# Mytilus galloprovincialis MGAL_10B092367A – TOM1-like protein 2

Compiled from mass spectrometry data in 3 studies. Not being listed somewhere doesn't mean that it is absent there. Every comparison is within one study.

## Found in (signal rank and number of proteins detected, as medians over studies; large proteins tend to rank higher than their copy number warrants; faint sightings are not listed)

hemocytes	no. 450 of 1100 (1 study)
oocytes	no. 950 of 2700 (1 study)
gill	no. 1600 of 3600 (1 study)